## Il6ra, Interleukin-6 receptor subunit alpha, Mus musculus

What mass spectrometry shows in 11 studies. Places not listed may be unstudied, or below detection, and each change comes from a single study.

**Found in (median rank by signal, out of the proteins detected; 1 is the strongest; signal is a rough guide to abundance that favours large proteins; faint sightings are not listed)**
urine | #1300 of 2000 (1 study)
cerebrospinal fluid | #1400 of 2100 (2 studies, 1300 to 1400)
hepatoma cells | #5700 of 8600 (1 study)
liver | #5800 of 8800 (2 studies)
glomeruli | #6600 of 9700 (1 study)

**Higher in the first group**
splenic follicular B cells from mice, sorted and activated in culture with anti-IgM and IL-4 for 24 h | Myc knockout vs control | 1.8-fold (n=3)
serum-free conditioned medium of mouse RAW264.7 macrophage cells | DMXAA (4 h) vs DMSO | 2.1-fold (n=3)

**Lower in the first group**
mouse CD8 T cells activated and expanded in culture for 8 days | SGC-0946 vs DMSO | 1.9-fold (n=4)
immortalized adult-derived mouse microglial (IMG) cells | LPS (24 h) vs untreated, in wild type cells | 3.8-fold (n=3)
immortalized adult-derived mouse microglial (IMG) cells | LPS (24 h) vs untreated, in Kdm5b knockout cells | 3.1-fold (n=3)